Trypanosoma cruzi Prefoldin subunit 4 (Tc00.1047053506925.190)

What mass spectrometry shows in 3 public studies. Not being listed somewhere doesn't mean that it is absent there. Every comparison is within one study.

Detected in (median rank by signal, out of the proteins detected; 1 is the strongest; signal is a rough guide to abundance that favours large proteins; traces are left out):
• amastigotes  #890 of 4700 (1 study)
• cultured cells  #740 of 1900 (1 study)
• trypomastigotes  #1200 of 3400 (1 study)
• cultured cells  #1300 of 2600 (2 studies, 960 to 1500)
• epimastigotes  #2200 of 7500 (1 study)
• cultured cells (Trypanosoma cruzi with Rattus norvegicus)  #1800 of 3100 (1 study)

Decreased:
• metacyclic trypomastigotes vs epimastigotes [Trypanosoma cruzi Sylvio X10 metacyclic trypomastigotes purified from culture vs Trypanosoma cruzi Sylvio X10 epimastigotes from axenic culture]: 2.3× (n=4)
• amastigotes vs epimastigotes [Trypanosoma cruzi Sylvio X10 amastigotes purified from infected H9-C2 cardiomyocyte cultures vs Trypanosoma cruzi Sylvio X10 epimastigotes from axenic culture]: 1.6× (n=4)